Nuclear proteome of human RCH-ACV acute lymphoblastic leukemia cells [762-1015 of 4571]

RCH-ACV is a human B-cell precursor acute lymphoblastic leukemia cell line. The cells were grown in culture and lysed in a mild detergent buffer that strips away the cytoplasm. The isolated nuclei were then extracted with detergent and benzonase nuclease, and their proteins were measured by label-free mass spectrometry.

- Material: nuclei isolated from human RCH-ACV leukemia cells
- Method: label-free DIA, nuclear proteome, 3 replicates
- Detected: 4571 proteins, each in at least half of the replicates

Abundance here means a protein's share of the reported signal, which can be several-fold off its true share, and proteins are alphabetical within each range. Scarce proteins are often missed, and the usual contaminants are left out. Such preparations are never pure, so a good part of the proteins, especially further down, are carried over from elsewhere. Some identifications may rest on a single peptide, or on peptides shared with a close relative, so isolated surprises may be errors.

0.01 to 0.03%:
ATP-binding cassette sub-family B member 10, mitochondrial (ABCB10); ATP-binding cassette sub-family F member 2 (ABCF2); Acylglycerol kinase, mitochondrial (AGK); 1-acyl-sn-glycerol-3-phosphate acyltransferase epsilon (AGPAT5); Adenylate kinase 2, mitochondrial (AK2); A-kinase anchor protein 1, mitochondrial (AKAP1); Acidic leucine-rich nuclear phosphoprotein 32 family member B (ANP32B); Anthrax toxin receptor 2 (ANTXR2); Annexin A2 (ANXA2); AP-1 complex subunit gamma-1 (AP1G1); AP-2 complex subunit alpha-1 (AP2A1); AP-2 complex subunit mu (AP2M1); RNA helicase aquarius (AQR); Coatomer subunit delta (ARCN1); Rho guanine nucleotide exchange factor 2 (ARHGEF2); AT-rich interactive domain-containing protein 4B (ARID4B); Beta-arrestin-2 (ARRB2); ATP synthase peripheral stalk subunit b, mitochondrial (ATP5PB); ATP synthase peripheral stalk subunit d, mitochondrial (ATP5PD); ATP synthase peripheral stalk subunit OSCP, mitochondrial (ATP5PO); Apoptosis regulator BAX (BAX); BCL11 transcription factor A (BCL11A); BRD4-interacting chromatin-remodeling complex-associated protein (BICRA); B-cell linker protein (BLNK).
Nucleosome-remodeling factor subunit BPTF (BPTF); Transcription factor BTF3 (BTF3); Tyrosine-protein kinase BTK (BTK); Protein BUD31 homolog (BUD31); eIF5-mimic protein 2 (BZW1); Complement component 1 Q subcomponent-binding protein, mitochondrial (C1QBP); Calcyclin-binding protein (CACYBP); Calcium/calmodulin-dependent protein kinase type II subunit delta (CAMK2D); F-actin-capping protein subunit alpha-1 (CAPZA1); Chromobox protein homolog 2 (CBX2); Coiled-coil domain-containing protein 17 (CCDC17); PAT complex subunit CCDC47 (CCDC47); Cyclin-K (CCNK); T-complex protein 1 subunit beta (CCT2); T-complex protein 1 subunit gamma (CCT3); T-complex protein 1 subunit eta (CCT7); T-complex protein 1 subunit theta (CCT8); Cell division cycle protein 27 homolog (CDC27); Pre-mRNA-processing factor 17 (CDC40); CDKN2A-interacting protein (CDKN2AIP); Chromodomain Y-like protein (CDYL); Cilia- and flagella-associated protein 20 (CFAP20); Chromodomain-helicase-DNA-binding protein 3 (CHD3); Clathrin interactor 1 (CLINT1).
Cap-specific mRNA (nucleoside-2'-O-)-methyltransferase 1 (CMTR1); CCR4-NOT transcription complex subunit 1 (CNOT1); Coatomer subunit beta (COPB1); Coatomer subunit beta' (COPB2); Coatomer subunit gamma-1 (COPG1); Coronin-1B (CORO1B); CREB-binding protein (CREBBP); CUX1; Spliceosome-associated protein CWC27 homolog (CWC27); CWF19-like protein 1 (CWF19L1); Cytoplasmic FMR1-interacting protein 2 (CYFIP2); Dynactin subunit 2 (DCTN2); Probable ATP-dependent RNA helicase DDX47 (DDX47); DENN domain-containing protein 5B (DENND5B); Death-inducer obliterator 1 (DIDO1); Dihydrolipoyllysine-residue succinyltransferase component of 2-oxoglutarate dehydrogenase complex, mitochondrial (DLST); DnaJ homolog subfamily C member 30, mitochondrial (DNAJC30); Dedicator of cytokinesis protein 10 (DOCK10); Cytoplasmic dynein 1 intermediate chain 2 (DYNC1I2); Eukaryotic translation initiation factor 3 subunit G (EIF3G); Eukaryotic translation initiation factor 3 subunit M (EIF3M); Eukaryotic translation initiation factor 4H (EIF4H); Eukaryotic translation initiation factor 5 (EIF5); E1A-binding protein p400 (EP400).
Band 4.1-like protein 2 (EPB41L2); Erlin-2 (ERLIN2); Ena/VASP-like protein (EVL); FK506-binding protein 15 (FKBP15); RNA-binding protein FXR1 (FXR1); Ras GTPase-activating protein-binding protein 2 (G3BP2); Gem-associated protein 5 (GEMIN5); Gamma-glutamyl hydrolase (GGH); Glucocorticoid modulatory element-binding protein 2 (GMEB2); GMP synthase [glutamine-hydrolyzing] (GMPS); Guanine nucleotide-binding protein G(i) subunit alpha-2 (GNAI2); G patch domain-containing protein 8 (GPATCH8); Beta-adrenergic receptor kinase 1 (GRK2); G-rich sequence factor 1 (GRSF1); Glutamate-rich WD repeat-containing protein 1 (GRWD1); General transcription factor IIF subunit 1 (GTF2F1); General transcription factor 3C polypeptide 1 (GTF3C1); Histone H1.10 (H1-10); Trifunctional enzyme subunit beta, mitochondrial (HADHB); HIRA-interacting protein 3 (HIRIP3); Helicase-like transcription factor (HLTF); Histone PARylation factor 1 (HPF1); Integrator complex subunit 10 (INTS10); Integrator complex subunit 4 (INTS4).
Interferon regulatory factor 2 (IRF2); Interferon regulatory factor 2-binding protein 1 (IRF2BP1); Lysine--tRNA ligase (KARS1); Lysine-specific demethylase 3B (KDM3B); Kinesin-like protein KIF2A (KIF2A); Kinesin-like protein KIF2C (KIF2C); DNA/RNA-binding protein KIN17 (KIN); Protein LSM14 homolog A (LSM14A); U6 snRNA-associated Sm-like protein LSm6 (LSM6); Myc-associated zinc finger protein (MAZ); Mediator of DNA damage checkpoint protein 1 (MDC1); Methyl-CpG-binding protein 2 (MECP2); N(6)-adenosine-methyltransferase catalytic subunit METTL3 (METTL3); Methylated-DNA--protein-cysteine methyltransferase (MGMT); Malectin (MLEC); Mannosyl-oligosaccharide glucosidase (MOGS); Bifunctional methylenetetrahydrofolate dehydrogenase/cyclohydrolase, mitochondrial (MTHFD2); Metaxin-1 (MTX1); Metaxin-2 (MTX2); Transcriptional activator Myb (MYB); c-Myc-binding protein (MYCBP); Condensin complex subunit 1 (NCAPD2); Condensin complex subunit 3 (NCAPG); Condensin complex subunit 2 (NCAPH).
BOS complex subunit NCLN (NCLN); NADH dehydrogenase [ubiquinone] 1 alpha subcomplex subunit 12 (NDUFA12); NADH dehydrogenase [ubiquinone] 1 alpha subcomplex subunit 6 (NDUFA6); NADH dehydrogenase [ubiquinone] 1 alpha subcomplex assembly factor 3 (NDUFAF3); Negative elongation factor B (NELFB); Negative elongation factor C/D (NELFCD); Nuclear transcription factor Y subunit gamma (NFYC); Nipped-B-like protein (NIPBL); Glycylpeptide N-tetradecanoyltransferase 1 (NMT1); Nucleolar protein 9 (NOP9); Nuclear receptor subfamily 2 group C member 2 (NR2C2); Histone-lysine N-methyltransferase NSD2 (NSD2); Histone-lysine N-methyltransferase NSD3 (NSD3); Non-structural maintenance of chromosomes element 4 homolog A (NSMCE4A); 28S rRNA (cytosine-C(5))-methyltransferase (NSUN5); Nuclear mitotic apparatus protein 1 (NUMA1); Nuclear pore complex protein Nup153 (NUP153); Nuclear pore complex protein Nup155 (NUP155); Nucleoporin Nup37 (NUP37); Nuclear pore complex protein Nup98-Nup96 (NUP98); RNA polymerase II-associated factor 1 homolog (PAF1); Pre-mRNA cleavage complex 2 protein Pcf11 (PCF11); PCNA-associated factor (PCLAF); Profilin-1 (PFN1).
Prohibitin 1 (PHB1); Polyhomeotic-like protein 2 (PHC2); D-3-phosphoglycerate dehydrogenase (PHGDH); Serine/threonine-protein kinase PLK1 (PLK1); Pleiotropic regulator 1 (PLRG1); Probable thioesterase PNKD (PNKD); Polyribonucleotide nucleotidyltransferase 1, mitochondrial (PNPT1); DNA-directed RNA polymerase I subunit RPA1 (POLR1A); DNA-directed RNA polymerases I, II, and III subunit RPABC1 (POLR2E); DNA-directed RNA polymerases I, II, and III subunit RPABC3 (POLR2H); Periphilin-1 (PPHLN1); Serine/threonine-protein phosphatase PP1-gamma catalytic subunit (PPP1CC); Protein phosphatase 1 regulatory subunit 12A (PPP1R12A); Serine/threonine-protein phosphatase 2A 65 kDa regulatory subunit A alpha isoform (PPP2R1A); U4/U6 small nuclear ribonucleoprotein Prp31 (PRPF31); Pumilio homolog 1 (PUM1); Ras-related protein Rab-35 (RAB35); Ras-related protein Rab-5C (RAB5C); Ras-related protein Rab-8B (RAB8B); UV excision repair protein RAD23 homolog B (RAD23B); RAD51-associated protein 1 (RAD51AP1); mRNA export factor RAE1 (RAE1); Ras-related protein Rap-1b (RAP1B); Ribonucleoprotein PTB-binding 2 (RAVER2).
RNA-binding protein 12B (RBM12B); RNA-binding protein 33 (RBM33); RNA-binding protein 42 (RBM42); RNA-binding protein 47 (RBM47); RNA-binding protein 7 (RBM7); Recombining binding protein suppressor of hairless (RBPJ); REST corepressor 1 (RCOR1); E3 ubiquitin-protein ligase RING1 (RING1); E3 ubiquitin-protein ligase BRE1A (RNF20); Replication protein A 14 kDa subunit (RPA3); Large ribosomal subunit protein uL15 (RPL27A); Large ribosomal subunit protein uL30 (RPL7); Large ribosomal subunit protein P2 (RPLP2); Regulation of nuclear pre-mRNA domain-containing protein 1A (RPRD1A); Regulation of nuclear pre-mRNA domain-containing protein 1B (RPRD1B); Small ribosomal subunit protein uS17 (RPS11); Small ribosomal subunit protein uS3 (RPS3); Small ribosomal subunit protein uS7 (RPS5); Small ribosomal subunit protein eS8 (RPS8); RNA polymerase-associated protein RTF1 homolog (RTF1); Histone deacetylase complex subunit SAP18 (SAP18); SAP30-binding protein (SAP30BP); SCRIB; Protein transport protein Sec24C (SEC24C).
Septin-8 (SEPTIN8); Small EDRK-rich factor 2 (SERF2); Protein SET (SET); ADP/ATP translocase 1 (SLC25A4); SWI/SNF-related matrix-associated actin-dependent regulator of chromatin subfamily A member 2 (SMARCA2); Survival of motor neuron-related-splicing factor 30 (SMNDC1); U4/U6.U5 small nuclear ribonucleoprotein 27 kDa protein (SNRNP27); Signal peptidase complex subunit 2 (SPCS2); Spindlin-1 (SPIN1); Signal recognition particle subunit SRP72 (SRP72); Signal recognition particle receptor subunit beta (SRPRB); Serine/arginine-rich splicing factor 4 (SRSF4); Translocon-associated protein subunit gamma (SSR3); RNA polymerase II subunit A C-terminal domain phosphatase SSU72 (SSU72); Cohesin subunit SA-1 (STAG1); Cohesin subunit SA-2 (STAG2); Serine/threonine-protein kinase 10 (STK10); Stathmin (STMN1); Serine-threonine kinase receptor-associated protein (STRAP); Sin3 histone deacetylase corepressor complex component SDS3 (SUDS3); Transcription elongation factor SPT5 (SUPT5H); ATP-dependent RNA helicase SUPV3L1, mitochondrial (SUPV3L1); Transcription initiation factor TFIID subunit 10 (TAF10); Transcription initiation factor TFIID subunit 5 (TAF5).
Transcription initiation factor TFIID subunit 6 (TAF6); TBC1 domain family member 10A (TBC1D10A); Transcription factor E2-alpha (TCF3); T-complex protein 1 subunit alpha (TCP1); Tuftelin-interacting protein 11 (TFIP11); Transmembrane emp24 domain-containing protein 10 (TMED10); Transmembrane emp24 domain-containing protein 9 (TMED9); Transmembrane protein 126A (TMEM126A); Tropomodulin-3 (TMOD3); DNA topoisomerase 2-alpha (TOP2A); Torsin-1A-interacting protein 1 (TOR1AIP1); TOX high mobility group box family member 4 (TOX4); Targeting protein for Xklp2 (TPX2); Translocating chain-associated membrane protein 1 (TRAM1); Heat shock protein 75 kDa, mitochondrial (TRAP1); E3 ubiquitin-protein ligase TRIM33 (TRIM33); Transformation/transcription domain-associated protein (TRRAP); Transcription termination factor 2 (TTF2); Tubulin beta-4B chain (TUBB4B); Alpha-taxilin (TXLNA); Ubiquitin-associated protein 2 (UBAP2); NEDD8-conjugating enzyme Ubc12 (UBE2M); Ubiquitin-conjugating enzyme E2 S (UBE2S); Uracil-DNA glycosylase (UNG).
Regulator of nonsense transcripts 3B (UPF3B); Ubiquitin carboxyl-terminal hydrolase 7 (USP7); WW domain-containing adapter protein with coiled-coil (WAC); Wings apart-like protein homolog (WAPL); Actin-binding protein WASF2 (WASF2); WD repeat-containing protein 1 (WDR1); WD repeat-containing protein 5 (WDR5); WD repeat-containing protein 70 (WDR70); Protein Wiz (WIZ); YTH domain-containing family protein 2 (YTHDF2); Zinc finger CCCH domain-containing protein 14 (ZC3H14); Zinc finger CCCH domain-containing protein 7B (ZC3H7B); Zinc finger CCCH-type with G patch domain-containing protein (ZGPAT); Zinc finger protein 608 (ZNF608).